# CTHT_0073860, L-arabinitol 4-dehydrogenase in Chaetomium thermophilum

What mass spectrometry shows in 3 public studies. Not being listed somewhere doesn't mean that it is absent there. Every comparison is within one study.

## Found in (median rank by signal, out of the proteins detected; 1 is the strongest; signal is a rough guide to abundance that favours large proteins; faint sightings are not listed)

- cultured cells	no. 240 of 5000 (1 study)
- mycelium	no. 250 of 3700 (1 study)

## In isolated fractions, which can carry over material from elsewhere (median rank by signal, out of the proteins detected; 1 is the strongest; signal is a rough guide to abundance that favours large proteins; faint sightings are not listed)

- cultured cells, high-molecular-weight SEC fractions	no. 870 of 3000 (1 study)